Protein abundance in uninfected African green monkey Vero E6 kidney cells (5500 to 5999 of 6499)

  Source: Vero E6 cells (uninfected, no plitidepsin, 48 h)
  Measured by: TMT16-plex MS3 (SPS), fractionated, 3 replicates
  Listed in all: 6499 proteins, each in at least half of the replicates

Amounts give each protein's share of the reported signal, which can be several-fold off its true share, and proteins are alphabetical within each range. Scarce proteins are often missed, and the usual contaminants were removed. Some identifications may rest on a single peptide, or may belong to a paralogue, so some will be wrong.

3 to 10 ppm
Phospholipid-transporting ATPase ABCA7 (ABCA7); ATP-binding cassette sub-family F member 3 (ABCF3); Putative protein-lysine deacylase ABHD14B (ABHD14B); Protein Abitram (ABITRAM); Isobutyryl-CoA dehydrogenase, mitochondrial (ACAD8); 1-aminocyclopropane-1-carboxylate synthase-like protein 1 (ACCS); Angiotensin-converting enzyme 2 (ACE2); Long-chain-fatty-acid--CoA ligase 6 (ACSL6); Aminoacylase-1 (ACY1); A disintegrin and metalloproteinase with thrombospondin motifs 9 (ADAMTS9); AarF domain-containing protein kinase 1 (ADCK1); ATPase family gene 2 protein homolog A (AFG2A); N(4)-(beta-N-acetylglucosaminyl)-L-asparaginase (AGA) from Macaca fascicularis; Angiogenic factor with G patch and FHA domains 1 (AGGF1); Protein argonaute-3 (AGO3); A-kinase anchor protein 1, mitochondrial (AKAP1); 5-aminolevulinate synthase, non-specific, mitochondrial (ALAS1); Aldehyde dehydrogenase 1A1 (ALDH1A1) from Macaca fascicularis; Chitobiosyldiphosphodolichol beta-mannosyltransferase (ALG1); GDP-Man:Man(3)GlcNAc(2)-PP-Dol alpha-1,2-mannosyltransferase (ALG11); Alpha-ketoglutarate-dependent dioxygenase alkB homolog 4 (ALKBH4); Probable RNA/DNA demethylase ALKBH6 (ALKBH6); tRNA (carboxymethyluridine(34)-5-O)-methyltransferase ALKBH8 (ALKBH8); Archaemetzincin-2 (AMZ2) from Macaca fascicularis; Ankyrin repeat and IBR domain-containing protein 1 (ANKIB1); Ankyrin repeat and SAM domain-containing protein 3 (ANKS3).
Anthrax toxin receptor 2 (ANTXR2); AP-5 complex subunit sigma-1 (AP5S1); Amyloid beta precursor protein binding family B member 1 (APBB1); Apoptosis inhibitor 5 (API5) from Pongo abelii; Rho GTPase-activating protein 23 (ARHGAP23); Rho GTPase-activating protein 39 (ARHGAP39); AT-rich interactive domain-containing protein 3A (ARID3A); Protein ARK2N (ARK2N); ADP-ribosylation factor-like protein 2-binding protein (ARL2BP) from Macaca fascicularis; ADP-ribosylation factor-like protein 6-interacting protein 6 (ARL6IP6); Armadillo repeat-containing X-linked protein 1 (ARMCX1); ATPase family AAA domain-containing protein 2 (ATAD2); Activating transcription factor 7-interacting protein 1 (ATF7IP); Autophagy-related protein 101 (ATG101); Beclin 1-associated autophagy-related key regulator (ATG14); Cysteine protease ATG4B (ATG4B); Polyamine-transporting ATPase 13A2 (ATP13A2); V-type proton ATPase subunit G 1 (ATP6V1G1); Ataxin-1-like (ATXN1L); Ataxin-7 (ATXN7); Ataxin-7-like protein 3 (ATXN7L3); Aurora kinase A (AURKA); Bromodomain adjacent to zinc finger domain protein 2B (BAZ2B); Branched-chain-amino-acid aminotransferase, cytosolic (BCAT1); 2-oxoisovalerate dehydrogenase subunit beta, mitochondrial (BCKDHB); Branched-chain alpha-ketoacid dehydrogenase kinase (BCKDK).
Bifunctional apoptosis regulator (BFAR); Baculoviral IAP repeat-containing protein 2 (BIRC2); RecQ-like DNA helicase BLM (BLM); BLOC-1-related complex subunit 6 (BORCS6); BLOC-1-related complex subunit 7 (BORCS7); Peregrin (BRPF1); Serine/threonine-protein kinase BRSK1 (BRSK1); Bromodomain and WD repeat-containing protein 1 (BRWD1); Biotinidase (BTD); BUD13 homolog (BUD13); 18S rRNA (guanine-N(7))-methyltransferase (BUD23); Uncharacterized protein C19orf47 (C19orf47); Uncharacterized protein C1orf198 (C1orf198); Mitochondrial protein C2orf69 (C2orf69); UPF0598 protein C8orf82 (C8orf82); Carbonic anhydrase 13 (CA13); Voltage-dependent L-type calcium channel subunit beta-3 (CACNB3); Calcium/calmodulin-dependent protein kinase kinase 1 (CAMKK1); Calpain-15 (CAPN15); Cytosolic arginine sensor for mTORC1 subunit 2 (CASTOR2); Catalase (CAT) from Callithrix jacchus; Catalase (CAT); Chromobox protein homolog 6 (CBX6); Coiled-coil domain-containing protein 186 (CCDC186); Coiled-coil domain-containing protein 86 (CCDC86); Cerebral cavernous malformations 2 protein (CCM2).
G2/mitotic-specific cyclin-B2 (CCNB2) from Macaca fascicularis; CD99 antigen (CD99); Cyclin-dependent kinase 18 (CDK18) from Pongo abelii; Mitochondrial tRNA methylthiotransferase CDK5RAP1 (CDK5RAP1); Centromere protein C (CENPC); Centromere protein O (CENPO); Centromere protein U (CENPU); Centrosome-associated protein CEP250 (CEP250); Centrosomal protein of 63 kDa (CEP63) from Macaca fascicularis; Centrin-3 (CETN3); Chromodomain-helicase-DNA-binding protein 9 (CHD9); E3 ubiquitin-protein ligase CHFR (CHFR); Charged multivesicular body protein 4c (CHMP4C); Chromatin accessibility complex protein 1 (CHRAC1); Chromosome transmission fidelity protein 8 homolog (CHTF8); Protein Churchill (CHURC1); Corepressor interacting with RBPJ 1 (CIR1); Cip1-interacting zinc finger protein (CIZ1); Claudin-4 (CLDN4) from Chlorocebus sabaeus; Chloride intracellular channel protein 5 (CLIC5); Collectrin (CLTRN); Clusterin-associated protein 1 (CLUAP1); CKLF-like MARVEL transmembrane domain-containing protein 7 (CMTM7); Centlein (CNTLN); Protein cordon-bleu (COBL); Coilin (COIL).
Coronin-7 (CORO7); Carboxypeptidase M (CPM) from Pongo abelii; Copine-7 (CPNE7); Carnitine O-palmitoyltransferase 2, mitochondrial (CPT2) from Macaca fascicularis; Protein cereblon (CRBN); Protein disulfide isomerase CRELD2 (CRELD2); Centrosome and spindle pole-associated protein 1 (CSPP1); CTD small phosphatase-like protein (CTDSPL); Protein CASP (CUTL1) from Pongo abelii; Pre-mRNA-splicing factor CWC25 homolog (CWC25); Neuferricin (CYB5D2); Cytochrome b5 reductase 4 (CYB5R4); Cysteine and histidine-rich protein 1 (CYHR1); Cytohesin-2 (CYTH2) from Chlorocebus sabaeus; Disabled homolog 1 (DAB1); mRNA-decapping enzyme 1B (DCP1B); DCN1-like protein 3 (DCUN1D3); Probable ATP-dependent RNA helicase DDX59 (DDX59); DENN domain-containing protein 4B (DENND4B); Diacylglycerol O-acyltransferase 1 (DGAT1) from Chlorocebus sabaeus; Protein DGCR6 (DGCR6); Diacylglycerol kinase zeta (DGKZ); Dehydrodolichyl diphosphate synthase complex subunit DHDDS (DHDDS); DIS3-like exonuclease 1 (DIS3L); DNA replication ATP-dependent helicase/nuclease DNA2 (DNA2); Dynein axonemal assembly factor 19 (DNAAF19).
Dynein axonemal assembly factor 3 (DNAAF3) from Macaca fascicularis; DnaJ homolog subfamily C member 14 (DNAJC14); DNA (cytosine-5)-methyltransferase 3B (DNMT3B); Histone-lysine N-methyltransferase, H3 lysine-79 specific (DOT1L); Dolichol-phosphate mannosyltransferase subunit 3 (DPM3); Dipeptidyl peptidase 8 (DPP8); E2F-associated phosphoprotein (EAPP); EEF1A lysine methyltransferase 1 (EEF1AKMT1); 116 kDa U5 small nuclear ribonucleoprotein component (EFTUD2); Eukaryotic translation initiation factor 4H (EIF4H) from Pongo abelii; Very long chain fatty acid elongase 5 (ELOVL5) from Macaca fascicularis; Endonuclease V (ENDOV); Ectonucleotide pyrophosphatase/phosphodiesterase family member 1 (ENPP1); Endosome-associated-trafficking regulator 1 (ENTR1); Band 4.1-like protein 4B (EPB41L4B); Ewing's tumor-associated antigen 1 (ETAA1); Exocyst complex component 3-like protein 4 (EXOC3L4); Exostosin-like 3 (EXTL3); Prothrombin (F2) from Pongo abelii; Fanconi anemia core complex-associated protein 100 (FAAP100); Protein FAM117A (FAM117A); Protein FAM117B (FAM117B); Protein FAM83B (FAM83B); Protein FAM83D (FAM83D); Protocadherin Fat 2 (FAT2); Filamin-binding LIM protein 1 (FBLIM1).
F-box/LRR-repeat protein 8 (FBXL8); F-box only protein 2 (FBXO2); F-box/WD repeat-containing protein 9 (FBXW9); rRNA-processing protein FCF1 homolog (FCF1); F-BAR and double SH3 domains protein 2 (FCHSD2); Adrenodoxin, mitochondrial (FDX1); Fibroblast growth factor receptor 4 (FGFR4); FH1/FH2 domain-containing protein 3 (FHOD3); Peptidyl-prolyl cis-trans isomerase FKBP5 (FKBP5) from Chlorocebus sabaeus; Formin-like protein 3 (FMNL3); Fragile X messenger ribonucleoprotein 1 (FMR1); FAD-dependent oxidoreductase domain-containing protein 1 (FOXRED1) from Macaca fascicularis; Fucose-1-phosphate guanylyltransferase (FPGT); FERM domain-containing protein 6 (FRMD6); Fibroblast growth factor receptor substrate 2 (FRS2); FSD1-like protein (FSD1L); Polypeptide N-acetylgalactosaminyltransferase 10 (GALNT10); Growth/differentiation factor 15 (GDF15); GDP-D-glucose phosphorylase 1 (GDPGP1) from Macaca fascicularis; GDP-L-fucose synthase (GFUS); Glucocorticoid-induced transcript 1 protein (GLCCI1); Glucocorticoid modulatory element-binding protein 2 (GMEB2); Guanine nucleotide-binding protein subunit beta-5 (GNB5); N-acetylglucosamine-1-phosphotransferase subunits alpha/beta (GNPTAB); Glypican-1 (GPC1); Glypican-6 (GPC6).
GPN-loop GTPase 1 (GPN1); Golgi pH regulator B (GPR89B/GPR89A); G-protein-signaling modulator 2 (GPSM2); Protein Aster-A (GRAMD1A); Glutathione S-transferase P (GSTP1); Guanylate kinase (GUK1); Hydroxyacylglutathione hydrolase, mitochondrial (HAGH) from Macaca fascicularis; HAUS augmin-like complex subunit 7 (HAUS7); HBS1-like protein (HBS1L); Histone deacetylase 4 (HDAC4); 5'-deoxynucleotidase HDDC2 (HDDC2); Hepatocyte nuclear factor 4-gamma (HNF4G); BLOC-3 complex member HPS1 (HPS1); Heparan sulfate glucosamine 3-O-sulfotransferase 1 (HS3ST1); Inactive hydroxysteroid dehydrogenase-like protein 1 (HSDL1); Putative heat shock protein HSP 90-beta 4 (HSP90AB4P); Heat shock 70 kDa protein 1-like (HSPA1L); Isopentenyl-diphosphate Delta-isomerase 1 (IDI1) from Pongo abelii; Iduronate 2-sulfatase (IDS); Intraflagellar transport protein 52 homolog (IFT52); Intraflagellar transport protein 88 homolog (IFT88); Interleukin-6 receptor subunit beta (IL6ST); Protein IMPACT (IMPACT); Inositol polyphosphate-5-phosphatase A (INPP5A); IQ motif and SEC7 domain-containing protein 2 (IQSEC2); Iron-responsive element-binding protein 2 (IREB2).
Interferon regulatory factor 3 (IRF3); Inter-alpha-trypsin inhibitor heavy chain H3 (ITIH3) from Pongo abelii; Inositol-trisphosphate 3-kinase C (ITPKC); Inositol 1,4,5-trisphosphate receptor-interacting protein (ITPRIP); Protein Jade-1 (JADE1); Protein JTB (JTB); Transcription factor JunB (JUNB); Histone acetyltransferase KAT5 (KAT5); BTB/POZ domain-containing protein KCTD14 (KCTD14); BTB/POZ domain-containing protein KCTD9 (KCTD9); Lysine-specific demethylase 4A (KDM4A); Uncharacterized protein KIAA0930 (KIAA0930); Protein hinderin (KIAA1328); KICSTOR subunit 2 (KICS2); Kinesin-like protein KIF14 (KIF14); Kinesin-like protein KIF27 (KIF27); Kinesin-like protein KIF2C (KIF2C); Kinesin light chain 3 (KLC3); Krueppel-like factor 16 (KLF16); Kelch-like protein 11 (KLHL11); KICSTOR complex protein kaptin (KPTN); La-related protein 7 (LARP7); Leptin receptor gene-related protein (LEPROT); Protein ERGIC-53 (LMAN1); Lon protease homolog 2, peroxisomal (LONP2); Lysophospholipid acyltransferase LPCAT4 (LPCAT4).
Phosphatidate phosphatase LPIN3 (LPIN3); Low-density lipoprotein receptor-related protein 12 (LRP12) from Macaca fascicularis; Low-density lipoprotein receptor-related protein 8 (LRP8); Acyl-protein thioesterase 1 (LYPLA1); Leucine-zipper-like transcriptional regulator 1 (LZTR1) from Pongo abelii; Transcription factor MafK (MAFK); Alpha-mannosidase 2x (MAN2A2); Protein MANBAL (MANBAL); Meiosis regulator and mRNA stability factor 1 (MARF1); Serine/threonine-protein kinase MARK1 (MARK1); MBT domain-containing protein 1 (MBTD1); Mediator of RNA polymerase II transcription subunit 19 (MED19); Mediator of RNA polymerase II transcription subunit 22 (MED22); Myocyte-specific enhancer factor 2C (MEF2C); tRNA N(3)-cytidine methyltransferase METTL6 (METTL6); Lysosomal dipeptide transporter MFSD1 (MFSD1); Hippocampus abundant transcript-like protein 1 (MFSD14B); Microsomal glutathione S-transferase 2 (MGST2); Glutathione S-transferase 3, mitochondrial (MGST3); MICOS complex subunit MIC10 (MICOS10); Mitochondrial intermediate peptidase (MIPEP); Tectonic-like complex member MKS1 (MKS1); MLX-interacting protein (MLXIP); Methylmalonic aciduria type A protein, mitochondrial (MMAA); Neprilysin (MME); Protein MMS22-like (MMS22L).
Molybdenum cofactor sulfurase (MOCOS); Large ribosomal subunit protein uL10m (MRPL10); Myb/SANT-like DNA-binding domain-containing protein 2 (MSANTD2); Mitochondrial peptide methionine sulfoxide reductase (MSRA); Metallothionein-1E (MT1E); Metallothionein-2 (MT2) from Chlorocebus sabaeus; Mitochondrial amidoxime reducing component 2 (MTARC2); C-1-tetrahydrofolate synthase, cytoplasmic (MTHFD1) from Pongo abelii; Myeloid-associated differentiation marker (MYADM) from Pongo abelii; Mitotic-spindle organizing protein 2B (MZT2B); N-alpha-acetyltransferase 60 (NAA60); N-acylneuraminate-9-phosphatase (NANP); Asparagine--tRNA ligase, cytoplasmic (NARS1); Neuron navigator 2 (NAV2); Nuclear receptor coactivator 6 (NCOA6); NADH dehydrogenase [ubiquinone] 1 subunit C2 (NDUFC2) from Macaca fascicularis; NADH dehydrogenase [ubiquinone] iron-sulfur protein 5 (NDUFS5) from Macaca fascicularis; Nectin-3 (NECTIN3); Neuroepithelial cell-transforming gene 1 protein (NET1); Neuralized-like protein 4 (NEURL4); NF-kappa-B inhibitor-like protein 1 (NFKBIL1) from Macaca mulatta; NF-kappa-B inhibitor-interacting Ras-like protein 2 (NKIRAS2); Neurolysin, mitochondrial (NLN); Nocturnin (NOCT); Nucleolar protein 4-like (NOL4L); NOP protein chaperone 1 (NOPCHAP1).
Nephrocystin-3 (NPHP3); Nephrocystin-4 (NPHP4); GATOR1 complex protein NPRL3 (NPRL3); Nuclear receptor-interacting protein 1 (NRIP1); Histone-lysine N-methyltransferase, H3 lysine-36 specific (NSD1); Protein N-terminal glutamine amidohydrolase (NTAQ1); Optic atrophy 3 protein (OPA3); Protein orai-3 (ORAI3); ORM1-like protein 3 (ORMDL3); Mitochondrial inner membrane protein OXA1L (OXA1L); PPP2R1A-PPP2R2A-interacting phosphatase regulator 1 (PABIR1); Pre-B-cell leukemia transcription factor 1 (PBX1); Poly(rC)-binding protein 4 (PCBP4); Polycomb group RING finger protein 2 (PCGF2); Peptide deformylase, mitochondrial (PDF); All trans-polyprenyl-diphosphate synthase PDSS1 (PDSS1); Chronophin (PDXP); Astrocytic phosphoprotein PEA-15 (PEA15); ATP-dependent 6-phosphofructokinase, liver type (PFKL); ATP-dependent 6-phosphofructokinase, liver type (PFKL) from Pongo abelii; ATP-dependent 6-phosphofructokinase, muscle type (PFKM); ATP-dependent 6-phosphofructokinase, platelet type (PFKP) from Pongo abelii; Polyhomeotic-like protein 1 (PHC1); PHD finger protein 1 (PHF1); PH domain leucine-rich repeat-containing protein phosphatase 1 (PHLPP1); Type 1 phosphatidylinositol 4,5-bisphosphate 4-phosphatase (PIP4P1).
E3 ubiquitin-protein ligase Praja-2 (PJA2); Phospholipid phosphatase 1 (PLPP1); Phosphomannomutase 1 (PMM1); Putative postmeiotic segregation increased 2-like protein 11 (PMS2P11); Calcium-independent phospholipase A2-gamma (PNPLA8); DNA polymerase delta subunit 4 (POLD4); DNA polymerase epsilon subunit 2 (POLE2); DNA-directed RNA polymerase III subunit RPC4 (POLR3D); Ribonuclease P protein subunit p20 (POP7); Suppressor of SWI4 1 homolog (PPAN); Peroxisome proliferator-activated receptor gamma (PPARG); Protein phosphatase 1 regulatory subunit 16A (PPP1R16A); Serine/threonine-protein phosphatase 2A 55 kDa regulatory subunit B delta isoform (PPP2R2D); Serine/threonine-protein phosphatase 2A 56 kDa regulatory subunit beta isoform (PPP2R5B); Serine/threonine-protein phosphatase 2B catalytic subunit gamma isoform (PPP3CC); Prolyl endopeptidase-like (PREPL) from Macaca fascicularis; Mitochondrial ribonuclease P catalytic subunit (PRORP) from Macaca fascicularis; Phosphatidylinositol 3,4,5-trisphosphate 3-phosphatase and dual-specificity protein phosphatase PTEN (PTEN); Prostaglandin E synthase 2 (PTGES2); Protein tyrosine phosphatase type IVA 1 (PTP4A1); Receptor-type tyrosine-protein phosphatase eta (PTPRJ); Receptor-type tyrosine-protein phosphatase U (PTPRU); tRNA pseudouridine synthase Pus10 (PUS10); Periodic tryptophan protein 2 homolog (PWP2); Uncharacterized protein FLJ45252 (Q6ZSR9); Ras-related protein Rab-11A (RAB11A).
Rab9 effector protein with kelch motifs (RABEPK); Cell cycle checkpoint protein RAD17 (RAD17) from Chlorocebus sabaeus; DNA repair protein RAD51 homolog 1 (RAD51); DNA repair protein RAD51 homolog 3 (RAD51C); Cell cycle checkpoint control protein RAD9A (RAD9A); Ras-related protein Rap-2a (RAP2A) from Pongo abelii; Rap guanine nucleotide exchange factor 2 (RAPGEF2); Ras-like protein family member 11A (RASL11A); DNA endonuclease RBBP8 (RBBP8); Retinoblastoma-like protein 2 (RBL2); RNA-binding protein 4B (RBM4B); Roquin-1 (RC3H1); RANBP2-like and GRIP domain-containing protein 1 (RGPD1/RGPD2); Regulator of G-protein signaling 7 (RGS7); RAB7A-interacting MON1-CCZ1 complex subunit 1 (RIMOC1); E3 ubiquitin-protein ligase RNF126 (RNF126); RING finger protein 17 (RNF17); E3 ubiquitin-protein ligase RNF25 (RNF25); E3 ubiquitin-protein ligase BRE1B (RNF40) from Macaca fascicularis; Ribosomal RNA-processing protein 8 (RRP8); Retrotransposon Gag-like protein 8C (RTL8C); Sterile alpha motif domain-containing protein 1 (SAMD1); Small COPII coat GTPase SAR1B (SAR1B); Scavenger receptor class F member 2 (SCARF2); Secernin-2 (SCRN2); Epimerase family protein SDR39U1 (SDR39U1).
Short-chain dehydrogenase/reductase family 42E member 1 (SDR42E1) from Macaca fascicularis; SEC14-like protein 1 (SEC14L1); Protein transport protein Sec61 subunit alpha isoform 2 (SEC61A2); Semaphorin-4C (SEMA4C); Sentrin-specific protease 1 (SENP1) from Pongo abelii; Actin-histidine N-methyltransferase (SETD3) from Plecturocebus moloch; Seizure 6-like protein 2 (SEZ6L2); Scm-like with four MBT domains protein 1 (SFMBT1); Sideroflexin-2 (SFXN2); Sideroflexin-5 (SFXN5); SH2B adapter protein 1 (SH2B1); E3 ubiquitin-protein ligase SHPRH (SHPRH); SKA complex subunit 2 (SKA2) from Macaca fascicularis; Spindle and kinetochore-associated protein 3 (SKA3); SLAIN motif-containing protein 1 (SLAIN1); Solute carrier family 25 member 16 (SLC25A16); Solute carrier family 25 member 32 (SLC25A32) from Macaca fascicularis; Sodium-independent sulfate anion transporter (SLC26A11); Equilibrative nucleoside transporter 1 (SLC29A1); Solute carrier family 38 member 10 (SLC38A10); Metal cation symporter ZIP8 (SLC39A8); Solute carrier family 41 member 3 (SLC41A3); Choline transporter-like protein 4 (SLC44A4); Multidrug and toxin extrusion protein 1 (SLC47A1) from Pongo abelii; Sodium/hydrogen exchanger 6 (SLC9A6); Mothers against decapentaplegic homolog 2 (SMAD2).
Survival of motor neuron-related-splicing factor 30 (SMNDC1); E3 ubiquitin-protein ligase SMURF2 (SMURF2); snRNA-activating protein complex subunit 2 (SNAPC2); Sorting nexin-16 (SNX16); Sorbin and SH3 domain-containing protein 1 (SORBS1); Ankyrin repeat domain-containing protein SOWAHC (SOWAHC); Signal recognition particle 19 kDa protein (SRP19); Single-stranded DNA-binding protein 3 (SSBP3); Protein phosphatase Slingshot homolog 2 (SSH2); Serine/threonine-protein kinase 11-interacting protein (STK11IP); Succinate--CoA ligase [ADP-forming] subunit beta, mitochondrial (SUCLA2); Formylglycine-generating enzyme (SUMF1); Transcription elongation factor SPT5 (SUPT5H); Surfeit locus protein 1 (SURF1); Histone-lysine N-methyltransferase SUV39H2 (SUV39H2); Synaptotagmin-1 (SYT1); Transcription initiation factor TFIID subunit 8 (TAF8); TRAF family member-associated NF-kappa-B activator (TANK); Protein TASOR 2 (TASOR2); TBC1 domain family member 31 (TBC1D31) from Pongo abelii; Transcription elongation factor A protein 2 (TCEA2); Transcription factor 4 (TCF4); T-complex protein 11-like protein 1 (TCP11L1); Tudor domain-containing protein 7 (TDRD7); Tectonin beta-propeller repeat-containing protein 2 (TECPR2); Poly(A) RNA polymerase GLD2 (TENT2).
Transcription factor AP-4 (TFAP4); Dimethyladenosine transferase 2, mitochondrial (TFB2M); THAP domain-containing protein 11 (THAP11); Threonine synthase-like 2 (THNSL2) from Pongo abelii; Mitochondrial import inner membrane translocase subunit Tim10 B (TIMM10B); Mitochondrial import inner membrane translocase subunit Tim29 (TIMM29); Serine/threonine-protein kinase tousled-like 1 (TLK1); Serine/threonine-protein kinase tousled-like 2 (TLK2); Transmembrane 7 superfamily member 3 (TM7SF3); Protein lifeguard 3 (TMBIM1); Transmembrane and coiled-coil domain-containing protein 4 (TMCO4); Transmembrane protein 134 (TMEM134); Transmembrane protein 181 (TMEM181); Transmembrane protein 184B (TMEM184B); Transmembrane protein 192 (TMEM192); Transmembrane protein 230 (TMEM230); BTB/POZ domain-containing adapter for CUL3-mediated RhoA degradation protein 2 (TNFAIP1); Tumor necrosis factor alpha-induced protein 3 (TNFAIP3); Trinucleotide repeat-containing gene 6C protein (TNRC6C); Tensin-2 (TNS2); TOM1-like protein 2 (TOM1L2); Cellular tumor antigen p53 (TP53) from Chlorocebus sabaeus; Two pore channel protein 1 (TPCN1); Tumor protein D54 (TPD52L2) from Pongo abelii; Translocating chain-associated membrane protein 2 (TRAM2); Three-prime repair exonuclease 1 (TREX1).
Tripartite motif-containing protein 2 (TRIM2) from Callithrix jacchus; E3 ubiquitin-protein ligase TRIM8 (TRIM8); tRNA (guanine(27)-N(2))-dimethyltransferase (TRMT1L); Transient receptor potential cation channel subfamily M member 7 (TRPM7); Pseudouridylate synthase TRUB2, mitochondrial (TRUB2); TSC22 domain family protein 3 (TSC22D3); Tetraspanin-14 (TSPAN14); Tetratricopeptide repeat protein 39C (TTC39C); Tubulin alpha-8 chain (TUBA8); Tubulin alpha chain-like 3 (TUBAL3); Tyrosine-protein kinase receptor TYRO3 (TYRO3); Ubiquitin-associated domain-containing protein 1 (UBAC1); Ubiquitin-conjugating enzyme E2 A (UBE2A); Ubiquitin-conjugating enzyme E2 E2 (UBE2E2); Ubiquitin-like protein 7 (UBL7); Ubiquitin domain-containing protein 1 (UBTD1); U3 small nucleolar RNA-associated protein 14 homolog C (UTP14C); Vesicle-associated membrane protein 4 (VAMP4); Ventricular zone-expressed PH domain-containing protein homolog 1 (VEPH1); Vezatin (VEZT); Intermembrane lipid transfer protein VPS13B (VPS13B); Vacuolar protein sorting-associated protein 37B (VPS37B); Serine/threonine-protein kinase VRK2 (VRK2); Actin-binding protein WASF3 (WASF3); WASH complex subunit 2 (Washc2) from Pongo abelii; WW domain-binding protein 4 (WBP4).
WD repeat and coiled-coil-containing protein (WDCP); GATOR2 complex protein WDR24 (WDR24); WD repeat-containing protein 47 (WDR47); WD repeat-containing protein 54 (WDR54); WD repeat-containing protein 55 (WDR55); NEDD4-like E3 ubiquitin-protein ligase WWP2 (WWP2); Protein YIPF1 (YIPF1); Protein YIPF4 (YIPF4); Protein YIPF6 (YIPF6); Zinc finger and BTB domain-containing protein 11 (ZBTB11); Zinc finger and BTB domain-containing protein 14 (ZBTB14); Zinc finger and BTB domain-containing protein 21 (ZBTB21); Zinc finger and BTB domain-containing protein 7A (ZBTB7A); Zinc finger C3HC-type protein 1 (ZC3HC1); Zinc finger CCHC-type and RNA-binding motif-containing protein 1 (ZCRB1); Palmitoyltransferase ZDHHC6 (ZDHHC6); Protrudin (ZFYVE27); Zinc finger FYVE domain-containing protein 9 (ZFYVE9); Zinc finger protein OZF (ZNF146); Zinc finger protein 189 (ZNF189); Zinc finger protein 280D (ZNF280D); Zinc finger protein 281 (ZNF281); Zinc finger protein 362 (ZNF362); Zinc finger protein 414 (ZNF414); Zinc finger protein 444 (ZNF444); Zinc finger protein 460 (ZNF460).
Zinc finger protein 48 (ZNF48); Zinc finger protein 581 (ZNF581); Zinc finger protein 746 (ZNF746); Zinc finger protein 827 (ZNF827); Zinc finger protein 865 (ZNF865); Zinc finger and SCAN domain-containing protein 21 (ZSCAN21) from Pongo pygmaeus.